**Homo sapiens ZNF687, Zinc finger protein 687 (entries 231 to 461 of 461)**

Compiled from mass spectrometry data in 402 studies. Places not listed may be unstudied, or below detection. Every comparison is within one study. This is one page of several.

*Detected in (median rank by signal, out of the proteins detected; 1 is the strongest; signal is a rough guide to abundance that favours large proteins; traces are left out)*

- colorectal tumor — #5800 of 10000 (1 study)
- PC-3 cells — #5300 of 8300 (2 studies, 4400 to 6200)
- liver endothelial cells — #5300 of 8400 (1 study)
- DAOY cells — #4900 of 7000 (1 study)
- HMy2.C1R cells — #5200 of 7700 (1 study)
- leukemic stem/progenitor cells — #5200 of 7800 (1 study)
- blood outgrowth endothelial cells — #5800 of 8300 (1 study)
- LNCaP cells — #6100 of 8800 (1 study)
- prostate cancer cells — #6600 of 9600 (1 study)

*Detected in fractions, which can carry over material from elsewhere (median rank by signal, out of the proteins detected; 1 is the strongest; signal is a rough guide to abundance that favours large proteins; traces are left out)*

- Huh7 cells, nucleus — #420 of 4200 (1 study)
- A549 cells, nucleus — #410 of 1500 (1 study)
- RPE1 cells, chromatin — #910 of 4600 (1 study)
- HEK293 cells, chromatin — #1000 of 4500 (1 study)

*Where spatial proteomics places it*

- nucleus — NCI-H1568 cells, NCI-H727 cells, HEK293 cells, iNeurons
- high-density nucleosol, including ribosome — MCF7 cells, U251 cells
- chromatin — A549 cells

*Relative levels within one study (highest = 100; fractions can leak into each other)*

- HCC1187 cells 100, MCF7 cells 92, LCC2 cells 90, HCC70 cells 89, down to HCC1937 cells 51
- MCF7 cells 100, HCC1143 cells 61, BT-20 cells 57, HCC1419 cells 56, down to HCC38 cells 34
- induced pluripotent stem cells 100, embryoid bodies 93, foreskin fibroblasts 50
- induced pluripotent stem cells 100, HT-29 cells 67, RKO cells 37
- TT cells 100, SU.86.86 cells 66, COR-L24 cells 54, KYSE-270 cells 39
- induced pluripotent stem cells 100, iPSC-derived endothelial cells 7
- MCF7 cells 100, K562 cells 66, SK-MEL-2 cells 58, NCI-H1975 cells 51, down to Jurkat cells 22
- PANC-1 cells 100, Panc 10.05 cells 89, AsPC-1 cells 74, MIA PaCa-2 cells 68, down to HPAC cells 14
- fractions of neural stem cells: nucleus 100, whole 17, cytosol 5

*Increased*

- human A549-ACE2 cells; DZNep vs vehicle, mock-infected: quantified only in mock DZNep (n=4)
- surgically resected breast tissue from patients with triple-negative breast cancer; triple-negative breast tumor vs matched adjacent non-tumor tissue: 2.5× (n=9)
- human C3A hepatocellular carcinoma cells; 3D culture vs 2D culture: 1.5× (n=3)
- human HEK293T cells; cPDS vs untreated: 1.7× (n=5)
- human hematopoietic stem cells cultured ex vivo; day 11 vs day 7 of culture: quantified only in Day 11 (n=4)
- human HL-60 acute myeloid leukemia cells; venetoclax-azacitidine resistant subline vs parental: 1.6× (n=4)
- human induced pluripotent stem cells 201B7 vs human dermal fibroblasts HDF1388 in culture; iPSC 201B7 vs parental dermal fibroblasts: 3.7× (n=3)
- human K562 cells with SNORD91A gene inactivated; PMA vs untreated, in SNORD91A-inactivated cells: 1.5× (n=4)
- human SH-SY5Y neuroblastoma cells; retinoic acid (7 days) vs vehicle: 2.6× (n=3)
- human SH-SY5Y neuroblastoma cells; retinoic acid in 10% FBS for 6 days vs undifferentiated: 1.6× (n=3)

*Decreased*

- human A375 melanoma cells; A922500 (DGAT1 inhibitor, 72 h) vs untreated: 1.8× (n=3)
- human A549 cells; PR8 wild-type influenza A virus infection vs mock: 1.6× (n=6)
- human A549 cells; PR8 virus with NS1 F103/M106 infection vs mock: 1.9× (n=6)
- human ASC/TERT1 adipose-derived mesenchymal stem cells carrying an empty vector; osteogenic induction for 14 days vs growth medium (day 0), mock control cells: 2× (n=3)
- human cerebral organoids derived from stem cells; day 120 vs day 0 of differentiation: 1.5× (n=4)
- 10-week cortical organoids differentiated from human induced pluripotent stem cells vs human induced pluripotent stem cells (UCLiOO017-A-1 line); cortical organoids (IDMA medium) vs undifferentiated iPSCs: 7.1× (n=3)
- human DU145 prostate cancer cells; menadione vs untreated: 2.5× (n=4)
- human HCT116 colorectal cancer cells; BRG1 knockout after 8 months vs early time point: 1.3× (n=2)
- human HEK293 cells; ATP5F1B knockout vs wild type: 1.6× (n=3)
- human hiPSC-derived Ngn2-induced neurons vs human hiPSCs; Ngn2-induced neurons (18 days) vs hiPSCs: 2.5× (n=2)
- H9 human embryonic stem cells differentiating into induced neurons by NGN2 induction; day 1 vs day 0 of neuronal differentiation: 1.4× (n=2)
- H9 human embryonic stem cells differentiating into induced neurons by NGN2 induction; day 2 vs day 0 of neuronal differentiation: 1.8× (n=2)
- H9 human embryonic stem cells differentiating into induced neurons by NGN2 induction; day 4 vs day 0 of neuronal differentiation: 2.5× (n=2)
- H9 human embryonic stem cells differentiating into induced neurons by NGN2 induction; day 6 vs day 0 of neuronal differentiation: 2.5× (n=2); this study has 3 more such comparisons
- human iPSC-derived cells carrying doxycycline-inducible NGN2, cultured feeder-free; day 7 of neuronal induction vs undifferentiated iPSCs: 1.8× (n=3)
- human iPSC-derived cells carrying doxycycline-inducible NGN2, cultured feeder-free; day 14 of neuronal induction vs undifferentiated iPSCs: 1.5× (n=3)
- human iPSC-derived endothelial cells vs human induced pluripotent stem cells; iPSC-derived endothelial cells (day 21) vs undifferentiated iPSCs: 13× (n=3)
- human induced pluripotent stem cells differentiated into keratinocytes in culture; day 17 of differentiation vs day 0: 2× (n=5)
- human KOLF2.1J iPSCs differentiated into neurons in culture; day 10 of neuronal differentiation vs undifferentiated iPSCs: 1.9× (n=5)
- human KOLF2.1J iPSCs differentiated into neurons in culture; day 14 of neuronal differentiation vs undifferentiated iPSCs: 2.3× (n=5)
- human KOLF2.1J iPSCs differentiated into neurons in culture; day 21 of neuronal differentiation vs undifferentiated iPSCs: 2.7× (n=5)
- human KOLF2.1J iPSCs differentiated into neurons in culture; day 28 of neuronal differentiation vs undifferentiated iPSCs: 3.1× (n=5)
- human NGN3-inducible iPSC-derived neurons (NGN3m line) differentiated in culture; day 3 vs day 0 of doxycycline-induced NGN3 differentiation: 1.7× (n=3)
- human Ff-I01 iPSCs differentiated into hepatocyte-like cells in 2D culture; day 13 of differentiation vs day 0 iPSCs: 1.4× (n=3)
- human Ff-I01 iPSCs differentiated into hepatocyte-like cells in 2D culture; day 21 of differentiation vs day 0 iPSCs: 2× (n=3)
- human K029A melanoma cells; chronic BRAF-inhibitor resistant vs parental, both DMSO-treated: 1.3× (n=3)
- NP-40-soluble proteins of human K562 cells; heat shock (0 h recovery) vs mock shock: 1.4× (n=3)
- kidney organoids differentiated from human induced pluripotent stem cells; day 34 vs day 22 of differentiation: 2.7× (n=3)
- human LNCaP prostate cancer cells vs human RWPE-1 benign prostate epithelial cells; LNCaP prostate cancer cells vs benign RWPE-1 cells, both in MEM: 1.6× (n=3)
- human MCF-7 breast cancer cells; FGF2 (24 h) vs control: 1.6× (n=3)
- human MCF-7 breast cancer cells; FGF4 (24 h) vs control: 1.5× (n=3)
- human RD embryonal rhabdomyosarcoma cells; STAU1 knockdown vs control: 1.7× (n=3)
- human SH-SY5Y neuroblastoma cells; differentiation for 10 days vs undifferentiated, wild type: 1.7× (n=3)
- human SKBR3 cells; 10-fold excess cysteine vs complete medium (24 h): 1.7× (n=3)
- human SK-N-BE2 neuroblastoma cells; VZV infection (48 h) vs uninfected: 1.6× (n=12)
- human SKOV3 ovarian cancer cells; PIK3R2 siRNA vs nonspecific siRNA: 1.9× (n=3)

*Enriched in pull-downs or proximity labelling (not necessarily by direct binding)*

- RIME pull-downs from human 42D enzalutamide-resistant prostate cancer cells; ARNTL pull-down vs IgG, enzalutamide-resistant 42D cells: quantified only in ARNTL 42D (n=4)
- streptavidin pull-downs of biotinylated proteins from human A549 cells expressing BRD9-TurboID vs streptavidin pull-downs of biotinylated proteins from human A549 cells expressing mCherry-TurboID; BRD9-TurboID vs mCherry-TurboID control: 2.7× (n=3)
- GFP pull-downs from chromatin-enriched fractions of human cells; mutant GFP-ELOF1 pull-down vs GFP alone, after UV: quantified only in ELOF1 mutant UV (n=4)
- engineered vascular tissues (fibrin-based 3D hydrogels) from primary human aortic smooth muscle cells, deglycosylated; guanidine-extracted ECM-enriched fraction vs tissue lysis buffer soluble fraction: 8.8× (n=7)
- streptavidin pull-downs of BioID-labelled proteins from human Flp-In T-REx 293 cells; PIH1D1 BioID vs EGFP BioID, starvation: 2.1× (n=3)
- streptavidin pull-downs of biotinylated proteins from human HAP1 cells; TurboID-PARP7 pull-down vs parental cells without TurboID: quantified only in TurboID-PARP7 (n=3)
- anti-FLAG pull-downs from human HAP1 cells; HDAC1-FLAG pull-down vs control pull-down: 9.9× (n=3)
- tandem affinity purifications from human HEK Flp-In cells; INTS13 C-terminal deletion pull-down vs GFP control, normal growth: quantified only in INTS13 normal (n=4)
- tandem affinity purifications from human HEK Flp-In cells; INTS13 C-terminal deletion pull-down vs GFP control, glucose starvation: 690× (n=4)
- tandem affinity purifications from human HEK Flp-In cells; INTS13 C-terminal deletion pull-down vs GFP control, EGF stimulation: 5000× (n=4)
- tandem affinity purifications from human HEK Flp-In cells; INTS13 C-terminal deletion pull-down vs GFP control, heat stress: 1300× (n=4)
- streptavidin pull-downs from human HEK293 cells; BirA*Flag-tLT330 pull-down vs BirA*Flag alone: 3.7× (n=3)
- streptavidin pull-downs from human HEK293 cells; tLT330-BirA*Flag pull-down vs BirA*Flag alone: 5.7× (n=3)
- anti-HA pull-downs from human HEK293 cells; CPOX-HA pull-down vs mock: 2.2× (n=4)
- streptavidin pull-downs from human HEK293T cells transiently expressing BirA* fusion proteins; HDAC1-BirA* pull-down vs BirA*-NLS: 3× (n=3)
- streptavidin pull-downs from human HEK293T cells transiently expressing BirA* fusion proteins; BirA*-CoREST1 pull-down vs BirA*-NLS: 5× (n=3)
- streptavidin pull-downs from human HEK293T cells transiently expressing BirA* fusion proteins; BirA*-PHF21A pull-down vs BirA*-NLS: 6.5× (n=3)
- anti-GFP chromatin pull-downs from human HEK293T cells with doxycycline-induced GFP-tagged protein; ZBTB11-GFP pull-down vs GFP alone: quantified only in ZBTB11-GFP (n=2)
- anti-GFP chromatin pull-downs from human HEK293T cells with doxycycline-induced GFP-tagged protein; ZBTB7A-GFP pull-down vs GFP alone: quantified only in ZBTB7A-GFP (n=2)
- anti-GFP pull-downs from human HEK293T cells transiently expressing GFP-fusion proteins; GFP-TRIB2 pull-down vs GFP alone: 4.9× (n=3)
- BioID streptavidin pull-downs from human HEK293T cells; TRMT112-BirA* pull-down vs eGFP-BirA*: 2.9× (n=5)
- immunoprecipitates from human HEK293T cells; anti-GFP vs anti-IgG pull-down, cells expressing GFP: quantified only in anti-GFP, GFP (n=3)
- immunoprecipitates from human HEK293T cells; anti-GFP vs anti-IgG pull-down, cells expressing GFP-SPP: quantified only in anti-GFP, GFP-SPP (n=3)
- immunoprecipitates from human HEK293T cells; anti-GFP vs anti-IgG pull-down, cells expressing mRFP-Q74 and GFP: quantified only in anti-GFP, Q74+GFP (n=3)
- immunoprecipitates from human HEK293T cells; anti-GFP vs anti-IgG pull-down, cells expressing mRFP-Q74 and GFP-SPP: quantified only in anti-GFP, Q74+SPP (n=3)
- anti-FLAG pull-downs from nuclear extract of human induced pluripotent stem cells; MBD3-3xFLAG pull-down vs untagged control pull-down: 18× (n=3)
- anti-GATA4 pull-downs from nuclear extracts of human iPSC-derived cardiac progenitors; anti-GATA4 pull-down from wild-type vs GATA4-knockout cells: 5.4× (n=3)
- anti-GFP pull-downs from nuclear extracts of human K562 cells; GFP-LSD1 pull-down vs control pull-down: 4.7× (n=3)
- RIME pull-downs from human LNCaP prostate cancer cells; ARNTL pull-down vs IgG, cells in FBS: quantified only in ARNTL FBS (n=4)
- RIME pull-downs from human LNCaP prostate cancer cells; ARNTL pull-down vs IgG, cells treated with enzalutamide for 48 h: quantified only in ARNTL enzalutamide (n=4)
- streptavidin pull-downs of biotinylated proteins from human MCF7 cells; myc-BioID2-MAF long isoform pull-down vs myc-BioID2 alone: 6.4× (n=2)
- streptavidin pull-downs of biotinylated proteins from human MCF7 cells; myc-BioID2-MAF short isoform pull-down vs myc-BioID2 alone: 7.2× (n=2)
- BAR pull-downs from human MCF7 cells; ERα BAR vs no-primary-antibody control: 8.2× (n=3)
- anti-IgG, anti-CXXC1 and anti-SETD1 immunoprecipitations from human multiple myeloma cells; CXXC1 pull-down vs IgG control: 3.8× (n=4)
- neutravidin pull-downs of biotinylated proteins from human NB4 cells expressing BirA ligase; C/EBPα p42-BirA vs BirA alone: 4.4× (n=8)
- neutravidin pull-downs of biotinylated proteins from human NB4 cells expressing BirA ligase; C/EBPα p30-BirA vs BirA alone: 4.2× (n=4)
- co-immunoprecipitations from nuclear fractions of human NCI-H660 cells; anti-BAF155 pull-down vs rabbit IgG control: quantified only in BAF155 H660 (n=3)
- streptavidin pull-downs of biotinylated proteins from human RKO cells expressing TurboID-TRIM52 vs streptavidin pull-downs of biotinylated proteins from human RKO cells expressing TurboID-EGFP; TurboID-TRIM52 pull-down vs TurboID-EGFP pull-down, both untreated: 17× (n=3)
- streptavidin pull-downs of biotinylated proteins from human RKO cells expressing TurboID-TRIM52 vs streptavidin pull-downs of biotinylated proteins from human RKO cells expressing TurboID-EGFP; TurboID-TRIM52 pull-down vs TurboID-EGFP pull-down, both with epoxomicin: 3.1× (n=3)
- BioID proximity-labelled proteins from human T-REx HEK293 cells; NS5 BioID vs negative control: 6.2× (n=4)
- anti-GFP pull-downs from human U2OS (FRT) XPC-knockout cells expressing GFP-tagged proteins; XPC-GFP pull-down vs GFP-NLS pull-down, both UV-C irradiated: quantified only in XPC, UV (n=4)
- anti-GFP nanobody pull-downs from nuclear extracts of human U2OS cells; YFP-PML pull-down vs wild-type control pull-down, both untreated: 2.1× (n=4)
- immunoprecipitates from human U2OS cells; anti-SUMO2/3 IP vs control IgG IP, in wild-type cells: quantified only in WT SUMO2/3 IP (n=3)
- immunoprecipitates from human U2OS cells; anti-SUMO2/3 IP vs control IgG IP, in SENP3 knockout cells: quantified only in KO SUMO2/3 IP (n=3)
- streptavidin pull-downs from human U2OS Flp-In T-REx cells expressing TurboID fusions, induced with tetracycline for 24 h; TurboID-Δ133p53β pull-down vs TurboID alone: quantified only in Δ133p53β (n=3)
- streptavidin pull-downs after antibody-targeted ProtA-Turbo biotinylation in human U937 cells; H3K9me3-targeted ProtA-Turbo vs IgG-targeted control: 3.2× (n=3)
- RIME chromatin pull-downs from human VCaP cells; SUMO2/3 pull-down vs IgG control pull-down, vehicle-treated: quantified only in SUMO DMSO vehicle (n=3)

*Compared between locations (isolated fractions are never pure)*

- Homo sapiens; blood outgrowth endothelial cells vs umbilical vein endothelial cells, both untreated: 1.9× lower (n=3)
- Homo sapiens CD4+ T cells; nucleus vs cytosol, resting cells: 4.7× higher (n=3)
- Homo sapiens; fibroblasts vs iPSCs: 2× lower (n=3)
- Homo sapiens; foreskin fibroblasts vs H9 embryonic stem cells: 1.4× lower (n=3)
- Homo sapiens; foreskin fibroblasts vs HS980 embryonic stem cells: 1.5× lower (n=3)
- Homo sapiens foreskin fibroblasts; nuclear vs cytoplasmic fraction, mock-infected: quantified only in Nucleus mock (n=3)
- Homo sapiens HEK293F cells; nuclear fraction vs cytoplasmic fraction: quantified only in nucleus input (n=4)
- Homo sapiens; HT-29 cells vs iPSCs: 1.5× lower (n=3)
- human neural stem cells; nucleus vs whole cell input: 4.9× higher (n=4)
- human neural stem cells; nucleus vs cytosol: 17× higher (n=4)
- Homo sapiens; RKO cells vs iPSCs: 2.7× lower (n=3)

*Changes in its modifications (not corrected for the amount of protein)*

- K1032 acetylation (Q8N1G0): human HAP1 cells; HDAC3 knockout with catalytically inactive HDAC3 vs wild type: 1.8× higher (n=3)
- K336 acetylation (Q8N1G0): human HAP1 cells; HDAC3 knockout with catalytically inactive HDAC3 vs wild type: 1.3× higher (n=3)
- S1007 phosphorylation (Q8N1G0): human skin-derived mast cells cultured from skin; SCF (8 min) vs untreated: 1.6× higher (n=3)
- S1007 phosphorylation (Q8N1G0): human skin-derived mast cells cultured from foreskin tissue; SCF (8 min) vs untreated: 1.6× higher (n=3)
- S1057 phosphorylation (Q8N1G0): human 59M ovarian cancer cells; CT45 siRNA vs control siRNA, untreated: 1.8× lower (n=4)
- S1057 phosphorylation (Q8N1G0): human retinal pigment epithelial cells; USP7 inhibitor (4 h) vs untreated: 1.4× lower (n=2)
- S1057 phosphorylation (Q8N1G0): human retinal pigment epithelial cells; okadaic acid vs untreated: 1.4× lower (n=3)
- S1057 phosphorylation (Q8N1G0): human RPE-1 retinal pigment epithelial cells; DYRK1A(WT)-SFB overexpression vs parental: 1.4× lower (n=4)
- S1057 phosphorylation (Q8N1G0): differentiated human SGBS adipocytes at day 12; 2 µM rosiglitazone vs solvent control: 10× lower (n=4)
- S1057 phosphorylation (Q8N1G0): differentiated human SGBS adipocytes at day 12 vs human SGBS preadipocytes; differentiated adipocytes (solvent) vs preadipocytes: 1.8× higher (n=4)
- S1057 phosphorylation (Q8N1G0): human SW-480 colorectal adenocarcinoma cells; LB-100 (4 µM, 12 h) vs untreated: 1.6× lower (n=4)
- S1082 phosphorylation (Q8N1G0): human pancreatic ductal adenocarcinoma cells; copanlisib (24 h) vs vehicle control (24 h): 1.6× higher (n=3)
- S1082 phosphorylation (Q8N1G0): human pancreatic ductal adenocarcinoma cells; copanlisib plus subasumstat (24 h) vs vehicle control (24 h): 1.4× higher (n=3)
- S1083 and/or S1085 phosphorylation (Q8N1G0): human pancreatic ductal adenocarcinoma cells; copanlisib (24 h) vs vehicle control (24 h): 1.6× higher (n=3)
- S1083 and/or S1085 phosphorylation (Q8N1G0): human pancreatic ductal adenocarcinoma cells; copanlisib plus subasumstat (24 h) vs vehicle control (24 h): 1.5× higher (n=3)
- S1085 phosphorylation (Q8N1G0): human HaCaT cells; 10% serum (10 min) vs untreated: 30× lower (n=4)
- S1087 phosphorylation (Q8N1G0): human pancreatic ductal adenocarcinoma cells; copanlisib (24 h) vs vehicle control (24 h): 1.6× higher (n=3)
- S1087 phosphorylation (Q8N1G0): human pancreatic ductal adenocarcinoma cells; copanlisib plus subasumstat (24 h) vs vehicle control (24 h): 1.5× higher (n=3)
- S1092 phosphorylation (Q8N1G0): human PANC-1 pancreatic carcinoma cells; vvDD-IL2 vaccinia virus infection vs mock: 1.4× higher (n=4)
- S1099 phosphorylation (Q8N1G0): human HaCaT cells; 10% serum (10 min) vs untreated: 89× higher (n=4)
- S1106 phosphorylation (Q8N1G0): human pancreatic ductal adenocarcinoma cells; copanlisib plus subasumstat (24 h) vs vehicle control (24 h): 1.5× lower (n=3)
- S1106 phosphorylation (Q8N1G0): human RPE-1 retinal pigment epithelial cells; DYRK1A(WT)-SFB overexpression vs parental: 1.9× lower (n=4)
- S1106 phosphorylation (Q8N1G0): human RPE-1 retinal pigment epithelial cells; kinase-dead DYRK1A(K188R)-SFB vs wild-type DYRK1A-SFB overexpression: 1.7× higher (n=4)
- S1106 phosphorylation (Q8N1G0): human pluripotent stem cells differentiating into cerebral organoids; 4 days vs 0 min of differentiation: 1.4× lower (n=4)
- S1106 phosphorylation (Q8N1G0): human pluripotent stem cells differentiating into cerebral organoids; 8 days vs 0 min of differentiation: 1.9× lower (n=4)
- S1106 phosphorylation (Q8N1G0): human SW-480 colorectal adenocarcinoma cells; LB-100 (4 µM, 12 h) vs untreated: 1.8× higher (n=4)
- S1117 phosphorylation (Q8N1G0): human BL-2 Burkitt lymphoma cells; 30 min anti-IgM stimulation vs unstimulated, both with DMSO solvent: 1.6× higher (n=2)
- S1118 phosphorylation (Q8N1G0): human BL-2 Burkitt lymphoma cells; 30 min anti-IgM stimulation vs unstimulated, both with DMSO solvent: 1.4× higher (n=2)
- S1118 phosphorylation (Q8N1G0): human BT-474 cells; 10% serum (10 min) vs untreated: 2.5× higher (n=4)
- S1118 phosphorylation (Q8N1G0): human cardiac myocytes (HCM) in culture; 10% serum (10 min) vs untreated: 3.1× higher (n=4)
- S1118 phosphorylation (Q8N1G0): human DLD-1 cells; 10% serum (10 min) vs untreated: 4.5× higher (n=4)
- S1118 phosphorylation (Q8N1G0): human HaCaT cells; 10% serum (10 min) vs untreated: 25× higher (n=4)
- S1118 phosphorylation (Q8N1G0): human MIA PaCa-2 cells; 10% serum (10 min) vs untreated: 2.1× higher (n=4)
- S1118 phosphorylation (Q8N1G0): human ML-1 cells; 10% serum (10 min) vs untreated: 2.1× higher (n=4)
- S1191 phosphorylation (Q8N1G0): human BT-474 cells; 10% serum (10 min) vs untreated: 2.4× lower (n=4)
- S1191 phosphorylation (Q8N1G0): human cardiac myocytes (HCM) in culture; 10% serum (10 min) vs untreated: 4.1× lower (n=4)
- S1191 phosphorylation (Q8N1G0): human SW837 colorectal cancer cells; MRTX1257 (24 h) vs DMSO: 1.3× higher (n=4)
- S1211 phosphorylation (Q8N1G0): human BL-2 Burkitt lymphoma cells; 30 min anti-IgM stimulation vs unstimulated, both with DMSO solvent: 1.6× lower (n=2)
- S1211 phosphorylation (Q8N1G0): human MIA PaCa-2 pancreatic cancer cells; MRTX1257 (24 h) vs DMSO: 1.6× lower (n=4)
- S1211 phosphorylation (Q8N1G0): human PANC-1 pancreatic carcinoma cells; vvDD-IL2 vaccinia virus infection vs mock: 1.8× lower (n=4)
- S1211 phosphorylation (Q8N1G0): human SW-480 colorectal adenocarcinoma cells; LB-100 (4 µM, 12 h) vs untreated: 1.7× higher (n=4)
- S140 phosphorylation (Q8N1G0): human BT-474 cells; 10% serum (10 min) vs untreated: 3× higher (n=4)
- S140 phosphorylation (Q8N1G0): human DLD-1 cells; 10% serum (10 min) vs untreated: 7.4× higher (n=4)
- S140 phosphorylation (Q8N1G0): human ML-1 cells; 10% serum (10 min) vs untreated: 7.2× higher (n=4)
- S215 phosphorylation (Q8N1G0): human MIA PaCa-2 cells; 10% serum (10 min) vs untreated: 2.6× lower (n=4)
- S225 phosphorylation (Q8N1G0): differentiated human SGBS adipocytes at day 12; 2 µM rosiglitazone vs solvent control: 1.9× higher (n=4)
- S227 phosphorylation (Q8N1G0): human MCF-7 breast cancer cells; FGF4 (1 h) vs untreated: 2.4× lower (n=3)
- S242 phosphorylation (Q8N1G0): human cardiac myocytes (HCM) in culture; 10% serum (10 min) vs untreated: 2.1× lower (n=4)
- S242 phosphorylation (Q8N1G0): human SW837 colorectal cancer cells; MRTX1257 (72 h) vs DMSO: 1.6× higher (n=4)
- S253 phosphorylation (Q8N1G0): human OVCAR5 ovarian cancer cells; cisplatin for 24 h vs untreated, V5-CT45 cells: 2× lower (n=4)
- S253 phosphorylation (Q8N1G0): human pancreatic islets from an organ donor; GLP-1 (100 nM) vs buffer with 10 mM glucose: 1.7× higher (n=4)
- S253 phosphorylation (Q8N1G0): human retinal pigment epithelial cells; okadaic acid vs untreated: 1.4× lower (n=3)
- S253 phosphorylation (Q8N1G0): differentiated human SGBS adipocytes at day 12; 2 µM rosiglitazone vs solvent control: 2.5× higher (n=4)
- S266 phosphorylation (Q8N1G0): human cardiac myocytes (HCM) in culture; 10% serum (10 min) vs untreated: 6.2× lower (n=4)
- S266 phosphorylation (Q8N1G0): human DLD-1 cells; 10% serum (10 min) vs untreated: 4.9× lower (n=4)
- S266 phosphorylation (Q8N1G0): human ML-1 cells; 10% serum (10 min) vs untreated: 2.1× lower (n=4)
- S266 phosphorylation (Q8N1G0): human OVCAR5 ovarian cancer cells; cisplatin for 24 h vs untreated, V5-CT45 cells: 1.6× higher (n=4)
- S266 and/or S271 phosphorylation (Q8N1G0): human BL-2 Burkitt lymphoma cells; 30 min anti-IgM stimulation vs unstimulated, both with DMSO solvent: 1.8× lower (n=2)
- S271 phosphorylation (Q8N1G0): human cardiac myocytes (HCM) in culture; 10% serum (10 min) vs untreated: 5.8× lower (n=4)
- S271 phosphorylation (Q8N1G0): human DLD-1 cells; 10% serum (10 min) vs untreated: 4.4× lower (n=4)
- S271 phosphorylation (Q8N1G0): human NCI-H358 lung cancer cells; MRTX1257 (24 h) vs DMSO: 1.4× higher (n=4)
- S271 phosphorylation (Q8N1G0): human MIA PaCa-2 cells; 10% serum (10 min) vs untreated: 1.6× lower (n=4)
- S271 phosphorylation (Q8N1G0): human ML-1 cells; 10% serum (10 min) vs untreated: 1.8× lower (n=4)
- S271 phosphorylation (Q8N1G0): human OVCAR5 ovarian cancer cells; cisplatin for 24 h vs untreated, V5-CT45 cells: 1.8× higher (n=4)
- S275 phosphorylation (Q8N1G0): human OVCAR5 ovarian cancer cells; cisplatin for 24 h vs untreated, V5-CT45 cells: 7.5× higher (n=4)
- S374 phosphorylation (Q8N1G0): human cardiac myocytes (HCM) in culture; 10% serum (10 min) vs untreated: 110× lower (n=4)
- S374 phosphorylation (Q8N1G0): human DLD-1 cells; 10% serum (10 min) vs untreated: 1.8× lower (n=4)
- S374 phosphorylation (Q8N1G0): human PANC-1 pancreatic carcinoma cells; vvDD-IL2 vaccinia virus infection vs mock: 2× lower (n=4)
- S374 phosphorylation (Q8N1G0): human skin-derived mast cells cultured from skin; SCF (8 min) vs untreated: 3.2× lower (n=3)
- S374 phosphorylation (Q8N1G0): human skin-derived mast cells cultured from skin; SCF (30 min) vs untreated: 2.2× lower (n=3)
- S374 phosphorylation (Q8N1G0): human skin-derived mast cells cultured from foreskin tissue; SCF (8 min) vs untreated: 3.2× lower (n=3)
- S374 phosphorylation (Q8N1G0): human skin-derived mast cells cultured from foreskin tissue; SCF (30 min) vs untreated: 2.2× lower (n=3)
- S374 phosphorylation (Q8N1G0): human pluripotent stem cells differentiating into cerebral organoids; 8 days vs 0 min of differentiation: 1.8× lower (n=4)
- S433 phosphorylation (Q8N1G0): human 5637 bladder cancer cells; hypoxia and glucose deprivation vs normoxia and glucose-replete: quantified only in 5637 normoxia (n=3)
- S433 phosphorylation (Q8N1G0): human MIA PaCa-2 pancreatic cancer cells; MRTX1257 (24 h) vs DMSO: 1.5× lower (n=4)
- S433 phosphorylation (Q8N1G0): human RPE1 epithelial cells; DYRK1B-SFB overexpression (doxycycline, 36 h) vs DYRK1B control line: 1.5× lower (n=2)
- S433 phosphorylation (Q8N1G0): human RPE-1 retinal pigment epithelial cells; DYRK1A(WT)-SFB overexpression vs parental: 2.3× lower (n=4)
- S433 phosphorylation (Q8N1G0): human RPE-1 retinal pigment epithelial cells; kinase-dead DYRK1A(K188R)-SFB vs wild-type DYRK1A-SFB overexpression: 1.6× higher (n=4)
- S433 phosphorylation (Q8N1G0): human pluripotent stem cells differentiating into cerebral organoids; 4 days vs 0 min of differentiation: 1.5× lower (n=4)
- S433 phosphorylation (Q8N1G0): human pluripotent stem cells differentiating into cerebral organoids; 8 days vs 0 min of differentiation: 2.3× lower (n=4)
- S495 phosphorylation (Q8N1G0): human BL-2 Burkitt lymphoma cells; 30 min anti-IgM stimulation vs unstimulated, both with DMSO solvent: 1.6× higher (n=2)
- S495 phosphorylation (Q8N1G0): human PANC-1 pancreatic carcinoma cells; vvDD-IL2 vaccinia virus infection vs mock: 1.5× higher (n=4)
- T137 phosphorylation (Q8N1G0): human BT-474 cells; 10% serum (10 min) vs untreated: 3× higher (n=4)
- T137 phosphorylation (Q8N1G0): human DLD-1 cells; 10% serum (10 min) vs untreated: 7.4× higher (n=4)
- T137 phosphorylation (Q8N1G0): human ML-1 cells; 10% serum (10 min) vs untreated: 5.5× higher (n=4)
- T191 and/or S215 phosphorylation (Q8N1G0): human OVCAR5 ovarian cancer cells; cisplatin for 24 h vs untreated, V5-CT45 cells: quantified only in CT45 untreated (n=4)
- T377 phosphorylation (Q8N1G0): human BT-474 cells; 10% serum (10 min) vs untreated: 2.1× higher (n=4)
- T377 phosphorylation (Q8N1G0): human cardiac myocytes (HCM) in culture; 10% serum (10 min) vs untreated: 3.4× higher (n=4)
- T377 phosphorylation (Q8N1G0): human DLD-1 cells; 10% serum (10 min) vs untreated: 2.2× higher (n=4)
- T377 phosphorylation (Q8N1G0): human HaCaT cells; 10% serum (10 min) vs untreated: 2× higher (n=4)
- T377 phosphorylation (Q8N1G0): human MCF-7 breast cancer cells; FGF4 (1 h) vs untreated: 3× higher (n=3)
- T377 phosphorylation (Q8N1G0): human ML-1 cells; 10% serum (10 min) vs untreated: 2.2× higher (n=4)
- T377 phosphorylation (Q8N1G0): human PANC-1 pancreatic carcinoma cells; vvDD-IL2 vaccinia virus infection vs mock: 1.4× higher (n=4)
- T377 phosphorylation (Q8N1G0): human retinal pigment epithelial cells; USP7 inhibitor (2 h) vs untreated: 1.6× higher (n=3)
- T377 phosphorylation (Q8N1G0): human retinal pigment epithelial cells; USP7 inhibitor (4 h) vs untreated: 1.8× higher (n=2)
- T377 phosphorylation (Q8N1G0): human retinal pigment epithelial cells; okadaic acid vs untreated: 1.5× higher (n=3)
- T377 phosphorylation (Q8N1G0): human RPE-1 retinal pigment epithelial cells; DYRK1A(WT)-SFB overexpression vs parental: 1.4× lower (n=4)
- T377 phosphorylation (Q8N1G0): human RPE-1 retinal pigment epithelial cells; kinase-dead DYRK1A(K188R)-SFB vs wild-type DYRK1A-SFB overexpression: 1.3× higher (n=4)
- T377 phosphorylation (Q8N1G0): human skin-derived mast cells cultured from skin; SCF (8 min) vs untreated: 3.6× higher (n=3)
- T432 phosphorylation (Q8N1G0): human pluripotent stem cells differentiating into cerebral organoids; 4 days vs 0 min of differentiation: 1.7× lower (n=4)
- T432 phosphorylation (Q8N1G0): human pluripotent stem cells differentiating into cerebral organoids; 8 days vs 0 min of differentiation: 2.2× lower (n=4)
- Y1114 phosphorylation (Q8N1G0): human HepG2 cells; 10% serum (10 min) vs untreated: 5.6× higher (n=4)